**Aldehyde dehydrogenase family 3 member B1 (ALDH3B1), Homo sapiens [P43353]**

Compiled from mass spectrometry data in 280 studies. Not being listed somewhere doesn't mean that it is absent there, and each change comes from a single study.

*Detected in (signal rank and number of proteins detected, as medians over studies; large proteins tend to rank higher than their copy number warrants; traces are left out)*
nasal epithelium ALI culture  rank 150 of 4300 (1 study)
lung airway cells  rank 100 of 1500 (1 study)
nasal epithelium ALI culture (Homo sapiens with Severe acute respiratory syndrome coronavirus 2)  rank 200 of 4300 (1 study)
air-liquid interface bronchial epithelial cultures (Homo sapiens with Rhinovirus C)  rank 250 of 1900 (1 study)
small airway  rank 300 of 2600 (1 study)
bronchoalveolar lavage fluid  rank 270 of 1800 (5 studies, 120 to 520)
sputum  rank 310 of 1400 (4 studies, 260 to 680)
neutrophils  rank 520 of 3100 (4 studies, 410 to 610)
blood neutrophils  rank 560 of 3500 (10 studies, middle half 400 to 630)
honeycomb cyst airway  rank 590 of 3500 (1 study)
pelvis bone marrow  rank 880 of 5500 (1 study)
tonsil  rank 580 of 2200 (1 study)
trigeminal ganglion  rank 590 of 2300 (1 study)
upper respiratory tract swabs (Homo sapiens with Severe acute respiratory syndrome coronavirus 2)  rank 480 of 1200 (1 study)
thyroid  rank 680 of 2200 (1 study)
endometrium  rank 960 of 4000 (1 study)
skin mast cells  rank 870 of 2900 (1 study)
lung adenocarcinoma cells  rank 1400 of 7100 (2 studies, 1200 to 1600)
adipose tissue mast cells  rank 910 of 3000 (1 study)
bronchoalveolar lavage fluid (Homo sapiens with Severe acute respiratory syndrome coronavirus 2)  rank 470 of 720 (1 study)
Capan-2 cells  rank 1100 of 3700 (2 studies, 640 to 1500)
monocytes (Homo sapiens with Zika virus)  rank 940 of 2800 (1 study)
H441 cells  rank 1600 of 7600 (3 studies, 1200 to 1900)
vertebra bone marrow  rank 1400 of 5400 (1 study)
intermediate monocytes  rank 1300 of 4100 (1 study)
anus  rank 1000 of 2600 (1 study)
bile duct  rank 1400 of 4600 (1 study)
thrombus  rank 1000 of 2300 (1 study)
NUGC-4 cells  rank 1000 of 2300 (1 study)
olfactory mucosa  rank 1200 of 3300 (1 study)
amniotic fluid  rank 900 of 1800 (1 study)
U-87 MG cells  rank 1900 of 7400 (3 studies, 1700 to 2300)
monocyte-derived macrophages  rank 1500 of 4300 (9 studies, middle half 1100 to 1800)
macrophages  rank 1400 of 3600 (2 studies, 1200 to 1600)
peripheral blood AML blasts  rank 1700 of 5500 (1 study)
A549-hACE2 cells  rank 2000 of 6700 (1 study)
A549 cells  rank 1900 of 6300 (26 studies, middle half 1400 to 2500)
A549-hACE2 cells (Homo sapiens with Severe acute respiratory syndrome coronavirus 2)  rank 2000 of 6700 (1 study)
pleura  rank 1900 of 5500 (1 study)
uterine fluid  rank 1300 of 2400 (1 study)
SNU-387 cells  rank 2100 of 6300 (2 studies, 1100 to 3000)
intestine  rank 1400 of 2600 (1 study)
monocytes  rank 1400 of 2900 (4 studies, 900 to 2000)
gingival crevicular fluid (Homo sapiens with microbial community)  rank 1300 of 2500 (1 study)
H1975 cells  rank 1500 of 3000 (1 study)
A549 cells (Homo sapiens with Influenza B virus)  rank 2000 of 5300 (1 study)
NCI-H292 cells  rank 1300 of 2000 (1 study)
OE19 cells  rank 1600 of 3200 (1 study)
pelvis  rank 2100 of 5400 (1 study)
lung  rank 2200 of 6100 (4 studies, 1100 to 3400)
peripheral blood leukemia cells  rank 2100 of 5600 (3 studies, 2100 to 3100)
adrenal gland  rank 2300 of 6300 (3 studies, 300 to 2800)
EGI-1 cells  rank 2200 of 5800 (1 study)
THP-1 macrophages  rank 2200 of 5500 (2 studies)
iPSC-derived macrophages  rank 2000 of 4500 (4 studies, 1400 to 4200)
A549 cells (Homo sapiens with Influenza A virus)  rank 2500 of 7100 (4 studies, 1600 to 3700)
pancreas  rank 2400 of 6200 (1 study)
leukemic stem/progenitor cells  rank 2700 of 7800 (1 study)
lung tumor  rank 2200 of 4700 (3 studies, 970 to 3000)
skull  rank 2100 of 4200 (2 studies, 1700 to 2500)
blood  rank 1900 of 3400 (1 study)
A549-ACE2 cells (Homo sapiens with Severe acute respiratory syndrome-related coronavirus)  rank 2400 of 5700 (1 study)
skull bone marrow  rank 2100 of 4300 (1 study)
peripheral blood mononuclear cells  rank 2600 of 6300 (3 studies, 2400 to 4200)
Caco-2 cells (Homo sapiens with Severe acute respiratory syndrome coronavirus 2)  rank 2400 of 5200 (1 study)
iPSC-derived astrocytes  rank 2600 of 6000 (2 studies, 2500 to 2600)
AML blasts  rank 2500 of 5800 (2 studies, 2200 to 2900)
vertebra  rank 2500 of 5700 (1 study)
medulla oblongata  rank 1800 of 2900 (1 study)
A549 cells (Homo sapiens with Severe acute respiratory syndrome coronavirus 2)  rank 2000 of 3600 (3 studies, 1900 to 2500)
cholangiocytes  rank 3000 of 7500 (1 study)
A549-ACE2 cells  rank 2700 of 6000 (2 studies, 2300 to 3100)
pheochromocytoma cells  rank 2100 of 3600 (1 study)
A549 cells (Homo sapiens with Human adenovirus C serotype 5)  rank 2700 of 5600 (1 study)
A549 cells (Homo sapiens with Simian adenovirus Y25 with Severe acute respiratory syndrome coronavirus 2)  rank 2800 of 6400 (1 study)
skin fibroblasts  rank 2900 of 6700 (2 studies, 2700 to 3200)
jejunal enterocytes  rank 2800 of 6200 (1 study)
DU145 cells  rank 2900 of 6200 (2 studies, 2500 to 3200)
CaOV3 cells  rank 2600 of 5000 (1 study)
MV4-11 cells  rank 3300 of 8100 (2 studies, 2700 to 3900)
HPAF-II cells  rank 2600 of 4900 (1 study)
skin  rank 2800 of 5400 (1 study)
U2OS cells  rank 3700 of 9300 (2 studies, 3100 to 4300)
low-density neutrophils  rank 2200 of 3200 (1 study)
temporal artery  rank 2500 of 4200 (1 study)
A549-ACE2 cells (Homo sapiens with Severe acute respiratory syndrome coronavirus 2)  rank 3000 of 6000 (2 studies, 2500 to 3500)
microglia  rank 3300 of 7200 (1 study)
AML cells  rank 3000 of 6000 (3 studies, 2300 to 4400)
kidney tubules  rank 2800 of 5000 (1 study)
HCC1937 cells  rank 2500 of 4100 (1 study)
AsPC-1 cells  rank 3200 of 6700 (1 study)
carotid atherosclerotic plaque  rank 2700 of 4400 (1 study)
kidney  rank 2800 of 4600 (2 studies, 1800 to 3800)
mature monocyte-derived dendritic cells (Homo sapiens with human herpesvirus 2)  rank 2500 of 3800 (1 study)
LX-2 cells  rank 3500 of 7300 (2 studies, 3300 to 3700)
22Rv1 cells  rank 2900 of 5100 (1 study)
SK-OV-3 cells  rank 2900 of 4900 (1 study)
monocyte-derived mature dendritic cells  rank 2600 of 3900 (1 study)
proximal tubular epithelial cells  rank 3400 of 6400 (1 study)
iPSC-derived microglia  rank 3500 of 6700 (2 studies, 3300 to 3600)
monocyte-derived mature dendritic cells (Homo sapiens with Human alphaherpesvirus 1)  rank 2600 of 3900 (1 study)
THP-1 cells  rank 3300 of 6000 (7 studies, 1700 to 4100)
synovial membrane  rank 3600 of 7000 (1 study)
HT-29 cells  rank 4200 of 9400 (2 studies, 3600 to 4700)
monocyte-derived mature dendritic cells (Homo sapiens with Human alphaherpesvirus 2)  rank 2700 of 3800 (1 study)
Caco-2 cells  rank 3100 of 5200 (1 study)
PC-3 cells  rank 4200 of 9000 (1 study)
mobilized peripheral blood CD34+ cells  rank 4100 of 8300 (1 study)
HepG2 cells  rank 4100 of 8200 (3 studies, 2900 to 5100)
acute myeloid leukemia cells  rank 2900 of 4300 (1 study)
ML-2 cells  rank 3400 of 5800 (1 study)
gingival fibroblasts (Homo sapiens with Human alphaherpesvirus 1)  rank 3300 of 5200 (1 study)
jejunal mucosa  rank 3700 of 6400 (1 study)
ovarian tumor  rank 4100 of 8100 (2 studies, 3600 to 4700)
osteoblasts  rank 3900 of 7100 (1 study)
thoracic aorta  rank 3900 of 6800 (1 study)
MCF10A cells  rank 4000 of 7300 (4 studies, 2000 to 5100)
Huh7 cells  rank 4000 of 7400 (3 studies, 3000 to 4100)
SNU-423 cells  rank 3800 of 6600 (1 study)
ARPE-19 cells  rank 4300 of 8300 (1 study)
colorectal tumor  rank 4200 of 8000 (2 studies, 3700 to 4700)
myotubes  rank 3300 of 4800 (1 study)
HL-60 cells  rank 3700 of 5900 (1 study)
melanoma  rank 3400 of 4800 (1 study)
dermal fibroblasts  rank 3900 of 6400 (3 studies, 2700 to 4100)
liver metastasis  rank 4100 of 7000 (1 study)
PANC-1 cells  rank 4500 of 8200 (2 studies, 4300 to 4700)
pancreatic stroma  rank 3600 of 5300 (1 study)
NCI-H1975 cells  rank 4500 of 7900 (1 study)
OCI-AML2 cells  rank 3900 of 6100 (1 study)
jejunal enteroids  rank 4200 of 6700 (1 study)
GAMG cells  rank 4400 of 7400 (1 study)
HCCLM3 cells  rank 3900 of 5800 (1 study)
mesenchymal stem cells  rank 4300 of 6800 (1 study)
Mono-Mac-6 cells  rank 4000 of 6000 (1 study)
SW480 cells  rank 4900 of 8800 (2 studies, 4500 to 5200)
HT-1080 cells  rank 4700 of 8200 (3 studies, 3300 to 5800)
breast  rank 4500 of 7300 (1 study)
Hep3B2.1-7 cells  rank 4300 of 6600 (1 study)
HFFF-TERT fibroblasts (Homo sapiens with human cytomegalovirus)  rank 4600 of 7300 (1 study)
SKM-1 cells  rank 4100 of 6000 (1 study)
kidney tubulointerstitium  rank 4400 of 6800 (1 study)
head and neck squamous cell carcinoma tumor  rank 5200 of 9200 (1 study)
transplanted colon organoids  rank 4500 of 6700 (1 study)
A-498 cells  rank 4700 of 7400 (1 study)
valve interstitial cells  rank 4900 of 7600 (1 study)
pericytes  rank 4500 of 6500 (1 study)
IMR-90 cells  rank 5400 of 8800 (1 study)
EBC-1 cells  rank 4900 of 7100 (1 study)
iPSC-derived astrocytes (Homo sapiens with JC polyomavirus)  rank 5200 of 7600 (1 study)
HCT116 cells  rank 5500 of 8300 (3 studies, 3000 to 7400)
SU.86.86 cells  rank 5500 of 7900 (1 study)

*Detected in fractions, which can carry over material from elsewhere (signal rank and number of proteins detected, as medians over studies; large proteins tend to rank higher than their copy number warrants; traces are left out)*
A549 cells, early endosomes (Homo sapiens with Influenza A virus)  rank 51 of 7400 (1 study)
A549 cells, late endosomes (Homo sapiens with Influenza A virus)  rank 70 of 7200 (1 study)
amniotic fluid, extracellular vesicles  rank 190 of 3400 (3 studies, 160 to 460)
ARPE-19 cells, early endosomes  rank 210 of 2600 (1 study)
bronchial epithelial cells, apical secretome  rank 96 of 500 (1 study)
ARPE-19 cells, extracellular vesicles  rank 190 of 1700 (1 study)
saliva, extracellular vesicles  rank 160 of 1100 (1 study)
bronchoalveolar lavage fluid, depleted of abundant proteins  rank 200 of 1200 (2 studies, 120 to 290)
bronchial epithelial cells, mucus  rank 380 of 4000 (1 study)
ARPE-19 cells, late endosomes  rank 350 of 2400 (1 study)
monocyte-derived macrophages, cell surface  rank 220 of 890 (1 study)
nasal epithelial cells, mucus  rank 480 of 4000 (1 study)
lung, extracellular vesicles  rank 330 of 1800 (1 study)
urine, extracellular vesicles  rank 360 of 1500 (1 study)
brain white matter, myelin  rank 670 of 4600 (1 study)
MCF10A cells, extracellular vesicles  rank 610 of 2100 (1 study)
ascites, extracellular vesicles  rank 730 of 2900 (1 study)

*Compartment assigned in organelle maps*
plasma membrane  U2OS cells, U251 cells
actin cytoskeleton, cytosol (UniProt gives cell membrane)  HEK293 cells

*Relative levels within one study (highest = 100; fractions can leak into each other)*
biliary tract cancer cell lines 100, kidney cancer cell lines 97, pancreas cancer cell lines 78, central nervous system cancer cell lines 54, down to prostate cancer cell lines 18
HCC1937 cells 100, HCC1569 cells 41, HCC1954 cells 38, MCF7 cells 36, down to LCC2 cells 21
HCC38 cells 100, MDA-MB-157 cells 90, T47D cells 74, HCC1143 cells 53, down to HCC1419 cells 29
HCC1937 cells 100, MDA-MB-231 cells 25, SUM185PE cells 20, MDA-MB-468 cells 17, down to HCC2157 cells 14
Kupffer cells 100, hepatic stellate cells 3, liver sinusoidal endothelial cells 1
MM1 cells 100, ML-2 cells 36, OCI-AML2 cells 24, Mono-Mac-6 cells 22, down to U-937 cells 4
stromal vascular fraction 100, white adipose tissue 43, adipocytes 42
SNU-387 cells 100, HuH-1 cells 73, SNU-182 cells 14, HepG2 cells 8, down to HLE cells 2
AsPC-1 cells 100, Panc 10.05 cells 30, SW1990 cells 25, HPAC cells 23, down to MIA PaCa-2 cells 4
SNU-387 cells 100, HuH-1 cells 74, SNU-182 cells 14, HepG2 cells 9, down to PH5CH-LTm cells 1
fractions of MDA-MB-231 cells: small extracellular vesicles 100, blebbisomes 81, motile vesicles 58, large extracellular vesicles 38

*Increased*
human 1BR3-hTERT immortalized fibroblasts; 6 Gy irradiation (48 h) vs untreated, in PBRM1 knockout cells: 2.5x (n=2)
human A431 epidermoid carcinoma cells; gefitinib (48 h) vs untreated, both with control siRNA: 1.8x (n=3)
human A431 epidermoid carcinoma cells; gefitinib (24 h) vs untreated, both with BCL6 siRNA: 1.6x (n=3)
human A431 epidermoid carcinoma cells; gefitinib (48 h) vs untreated, both with BCL6 siRNA: 2.1x (n=3)
human A549 lung adenocarcinoma cells; dexamethasone (1 µM, 48 h) vs untreated: 2x (n=4)
human A549 lung carcinoma cells; PRDX6 knockdown vs control siRNA: 1.7x (n=3)
human A549 lung carcinoma cells; 4 Gy ionizing radiation vs unirradiated, both control siRNA: 1.9x (n=3)
extracellular vesicles isolated from human amniotic fluid; term vs second trimester gestation: 6.7x (n=6)
primary human brain astrocytes cultured from healthy cortical tissue; HIV-1 and SARS-CoV-2 co-infection vs mock: 1.6x (n=3)
cultured human cells (FamC set); Torin vs DMSO: 1.3x (n=4)
cultured human cells (FamB set); Torin vs DMSO: 1.4x (n=4)
cultured human cells; STM METTL3 inhibitor vs DMSO: 1.4x (n=4)
adipocytes differentiated in culture from stromal vascular fraction cells of human subcutaneous adipose tissue; rosiglitazone vs solvent control: 3.7x (n=7)
microdissected parenchymal regions of pancreas from pancreatic ductal adenocarcinoma patients; neoplastic parenchyma vs histologically healthy acinar parenchyma: 5.9x (n=9)
human H1944 lung adenocarcinoma cells grown after hormone deprivation; hydrocortisone (2.75 µM, 48 h) vs vehicle: 2.1x (n=3)
human HFFF-TERT fibroblasts; MG132 (from 2 h after infection) vs no MG132, in vaccinia virus infection at 12 h: 1.7x (n=3)
human HT29 colorectal cancer cells; PHD2 and GSTP1 double knockout vs control: 2.2x (n=3)
human HT-29 colorectal adenocarcinoma cells; 25 µM mitragynine (24 h) vs DMSO vehicle: 1.8x (n=5)
human HT-29 colorectal adenocarcinoma cells; 50 µM mitragynine (24 h) vs DMSO vehicle: 2.3x (n=5)
human Huh7 cells; 10 µM DUBTAC A1 (48 h) vs DMSO: 2.7x (n=3)
NP-40-insoluble fraction of human IMR90 lung fibroblasts; replicative senescent vs proliferative: 2.2x (n=4)
NP-40-insoluble fraction of human IMR90 lung fibroblasts; replicative senescent vs proliferative, both ATP-supplemented: 2.1x (n=4)
NP-40-soluble fraction of human IMR90 lung fibroblasts; replicative senescent vs proliferative: 2.1x (n=4)
NP-40-soluble fraction of human IMR90 lung fibroblasts; replicative senescent vs proliferative, both ATP-supplemented: 2.4x (n=4)
total lysate of human IMR90 lung fibroblasts; replicative senescent vs proliferative: 2.2x (n=4)
proliferative early-passage human IMR90 lung fibroblasts; serum starvation (0.01% FBS, 1 day) vs complete medium: 1.8x (n=3)
human IMR90 lung fibroblasts; replicative senescence vs proliferative cells: 1.5x (n=4)
human jejunal enteroids derived from adult stem cells; apical-out suspension culture vs Matrigel culture, both in differentiation medium for 6 days: 4.8x (n=4)
immortalized human KM155C25 skeletal muscle satellite cells; differentiation day 2 (48 h) vs proliferating myoblasts (day -1): 1.3x (n=3)
human MDA-MB-231 breast cancer cells; CD44 siRNA knockdown vs control: 1.7x (n=3)
human MDA-MB-231 breast cancer cells; palbociclib (7 days) vs DMSO, in serum-containing medium: 1.9x (n=2)
human MDA-MB-231 breast cancer cells; palbociclib (7 days) vs DMSO, serum-free medium for the last 24 h: 1.3x (n=3)
human MOLM-14 acute myeloid leukemia cells; crenolanib plus HPI-1 combination vs DMSO control: 1.3x (n=3)
human NCI-H1944 lung adenocarcinoma cells; IFN-γ (48 h) vs no IFN-γ, both with PTP4A1 siRNA: 1.3x (n=3)
human PaTu-8902 pancreatic cancer cells; 5 uM brequinar (24 h) vs DMSO: 1.6x (n=3)
human PaTu-8902 pancreatic cancer cells; 500 nM brequinar (7 days) vs DMSO: 1.8x (n=3)
human PaTu-8902 pancreatic cancer cells; 5 uM brequinar (7 days) vs DMSO: 2.2x (n=3)
human SH-SY5Y neuroblastoma cells; differentiation for 10 days vs undifferentiated, wild type: 5.7x (n=3)
sonicate fluid from arthroplasty components removed at revision surgery from people; periprosthetic joint infection vs non-infectious arthroplasty failure: 2x (n=24)
sputum of adults and adolescents; primary ciliary dyskinesia vs cystic fibrosis before therapy: 2.5x (n=29)
human SW1222 colorectal cancer cells; hypoxia vs normoxia, both at pH 6.4: 3.3x (n=3)
human SW1222 colorectal cancer cells; acidic pH 6.4 vs pH 7.4, both in hypoxia: 2.6x (n=3)
PMA-differentiated human THP-1 macrophages vs human THP-1 cells; PMA-differentiated M0 macrophages vs undifferentiated THP-1 monocytes: 3.3x (n=3)
human U-2 OS osteosarcoma cells; 32 °C vs 37 °C in non-silencing control cells: quantified only in control 32 °C (n=4)
human WI-38 fibroblast cells; aging vs control: 1.8x

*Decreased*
human 22Rv1 prostate cancer cells vs human RWPE-1 benign prostate epithelial cells; 22Rv1 prostate cancer cells vs benign RWPE-1 cells, both in MEM: quantified only in RWPE-1 MEM (n=3)
human A549 cells; NS1 G184R vs NS1 G184 virus (F103/M106 background): 1.7x (n=6)
human A549 cells; influenza A virus infection (18 h) vs mock: 1.7x (n=3)
human A549-ACE2 cells; DZNep vs vehicle, mock-infected: 1.7x (n=4)
purified blood neutrophil granulocytes from humans; leukocyte adhesion deficiency vs healthy: 1.8x (n=3)
colorectal carcinoma tissue vs colorectal adenoma tissue; colorectal cancer vs adenoma: 1.8x (n=30)
cultured human cells; covalent PIN1 inhibitor CL41 vs DMSO: 1.9x (n=2)
cultured human cells; covalent PIN1 inhibitor CL71 vs DMSO: 1.4x (n=2)
cultured human cells (FamB set); Torin plus CK2 inhibitor vs Torin alone: 1.4x (n=4)
laser-microdissected epithelial cells from human fallopian tube lesions and high-grade serous carcinoma; STIL vs FOXJ1-negative epithelium: 4.1x (n=8)
laser-microdissected epithelial cells from human fallopian tube lesions and high-grade serous carcinoma; p53 signature vs FOXJ1-negative epithelium: 3.1x (n=5)
laser-microdissected epithelial cells from human fallopian tube lesions and high-grade serous carcinoma; invasive carcinoma vs FOXJ1-negative epithelium: 4.3x (n=6)
human gingival fibroblasts cultured in vitro; HSV-1 infection 48 h vs 0 h: 1.6x (n=3)
human HCT116 cells; indisulam (24 h) vs DMSO: 4x (n=6)
human Hep3B hepatoma cells with endogenous PNPLA3 (HiBiT-tagged); PNPLA3-I148M vs wild-type PNPLA3: 1.4x (n=8)
human HT-1080 cells; NCGC-6782 (1 µM, 24 h) vs DMSO: 3.1x (n=4)
human induced pluripotent stem cells 201B7 vs human dermal fibroblasts HDF1388 in culture; iPSC 201B7 vs parental dermal fibroblasts: 6x (n=3)
macrophages differentiated from human induced pluripotent stem cells; IFNγ plus LPS (48 h) vs untreated: 1.9x (n=3)
human JMSU1 bladder cancer cells; erdafitinib-resistant vs parental: 2x (n=3)
fresh-frozen tumour tissue from patients with liver or bile duct cancers; hepatocellular carcinoma vs intrahepatic cholangiocarcinoma on normal liver: 3.2x (n=6)
human LNCaP prostate cancer cells vs human RWPE-1 benign prostate epithelial cells; LNCaP prostate cancer cells vs benign RWPE-1 cells, both in MEM: quantified only in RWPE-1 MEM (n=3)
early-stage non-small cell lung cancer tumours; squamous cell carcinoma vs adenocarcinoma: 1.5x (n=32)
early-stage non-small cell lung cancer tumours; large cell neuroendocrine carcinoma vs adenocarcinoma: 1.6x (n=10)
extracellular vesicles secreted by human MOLM-14 acute myeloid leukemia cells; 10 nM crenolanib plus 50 nM HPI-1 vs DMSO control: 1.4x (n=3)
in vitro polarized macrophages derived from blood monocytes of healthy donors; M1 polarization (LPS + IFN-gamma) vs M2 polarization (IL-4 + IL-13): 2.1x (n=3)
primary human myotubes differentiated in culture from skeletal muscle myoblasts in serum-free medium; IGF1 supplementation vs none, day 3 of differentiation: 1.7x (n=4)
primary human myotubes differentiated in culture from skeletal muscle myoblasts in serum-free medium; IGF1 supplementation vs none, day 5 of differentiation: 2.1x (n=4)
primary human myotubes differentiated in culture from skeletal muscle myoblasts in serum-free medium; IGF1 supplementation vs none, day 7 of differentiation: 6.7x (n=4)
primary human myotubes differentiated in culture from skeletal muscle myoblasts in serum-free medium; IGF1 supplementation vs none, day 8 of differentiation: 4.4x (n=4); this study has 3 more such comparisons
human PANC-1 pancreatic cancer cells; RMC-7977 (168 h) vs DMSO: 1.7x (n=3)
human induced pluripotent stem cell-derived retinal pigment epithelium monolayers; 48 h after enzymatic dissociation vs undissociated monolayer: 1.3x (n=3)
in vitro differentiated human SGBS adipocytes; rosiglitazone vs DMSO (8 days): 1.9x (n=3)
human UM-Chor1 chordoma cells expressing Cas9; TBXT-inhibiting DARPin D4 vs control DARPin E3_5, both with non-targeting sgRNA: 1.8x (n=3)
human UM-Chor1 chordoma cells expressing Cas9; TBXT-inhibiting DARPin D4 vs control DARPin E3_5, both with IGFBP3 knockout: 2x (n=3)

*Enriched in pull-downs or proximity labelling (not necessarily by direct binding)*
anti-HA pull-downs from human A375 melanoma cells; HA-EDEM2 pull-down vs empty vector pull-down: 7.5x (n=3)
anti-HA pull-downs from human A549 cells expressing HA-tagged viral proteins; HA-SARS-CoV-2 ORF3 pull-down vs control pull-down: 8.8x (n=4)
anti-His pull-downs from human A549 lung carcinoma cells transfected with GFP-His-tagged constructs; NCAP-GFP-His pull-down vs GFP-His alone, both untreated: 2.3x (n=3)

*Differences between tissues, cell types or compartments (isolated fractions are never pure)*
Homo sapiens; primary adipocytes vs stromal vascular fraction: 2.4x lower (n=7)
laser-microdissected epithelial cells from human fallopian tube lesions and high-grade serous carcinoma; FOXJ1-positive vs FOXJ1-negative epithelium: 3.2x higher (n=25)
Homo sapiens foreskin fibroblasts; nuclear vs cytoplasmic fraction, mock-infected: 1.9x higher (n=3)
Homo sapiens plasma membrane; HBMEC/ciB vs hCMEC/D3 plasma membrane: 5.4x lower (n=3)
Homo sapiens; HepG2 cells vs PH5CH hepatocytes: 1.7x higher (n=3)
Homo sapiens; low-density vs normal-density neutrophils, both from G-CSF-treated donors: 4.3x lower (n=6)
Homo sapiens; low-density vs normal-density neutrophils, both after surgery: 3.4x lower (n=4)
extracellular vesicles from human MDA-MB-231 breast cancer cells; MoVes vs small EVs: 1.7x lower (n=3)
Homo sapiens; monocytes vs CD8+ T cells: quantified only in Monocytes (n=4)
Homo sapiens; whole adipose tissue vs stromal vascular fraction: 2.2x lower (n=7)